# ABCD3 – ATP binding cassette subfamily D member 3 in Chlorocebus sabaeus

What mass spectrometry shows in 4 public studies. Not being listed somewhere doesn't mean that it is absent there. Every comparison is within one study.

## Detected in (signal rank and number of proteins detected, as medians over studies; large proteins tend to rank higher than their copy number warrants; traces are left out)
* COS-7 cells; #1200 of 7900 (1 study)
* Vero E6 cells; #1900 of 6100 (1 study)
* Vero E6 cells (Chlorocebus sabaeus with Severe acute respiratory syndrome coronavirus 2); #1600 of 4400 (3 studies, 1200 to 2700)